## Amuc_2106 – Malate dehydrogenase (Oxaloacetate-decarboxylating) (NADP(+)), Akkermansia muciniphila

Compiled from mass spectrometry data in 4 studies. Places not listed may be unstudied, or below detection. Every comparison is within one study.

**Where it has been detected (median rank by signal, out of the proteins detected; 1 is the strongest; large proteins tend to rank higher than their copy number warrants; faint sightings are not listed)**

cultured cells	no. 220 of 1100 (2 studies, 190 to 250)
feces (Mus musculus with Bacteroides caecimuris with Akkermansia muciniphila)	no. 2400 of 3900 (1 study)

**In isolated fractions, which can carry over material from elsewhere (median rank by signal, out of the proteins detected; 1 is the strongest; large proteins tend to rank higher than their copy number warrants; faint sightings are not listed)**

cultured cells, EV-free supernatant	no. 250 of 1000 (1 study)

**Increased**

added Akkermansia muciniphila vs Bacteroides caecimuris alone, in control mice — feces of gnotobiotic mice colonized with Bacteroides caecimuris — quantified only in wild type, +Akkermansia (n=6)
added Akkermansia muciniphila vs Bacteroides caecimuris alone, in Hsp60-deleted mice — feces of gnotobiotic mice colonized with Bacteroides caecimuris — quantified only in Hsp60 deletion, +Akkermansia (n=6)

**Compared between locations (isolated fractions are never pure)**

extracellular vesicles vs EV-free supernatant — secreted fractions of Akkermansia muciniphila culture medium — 33x lower (n=3)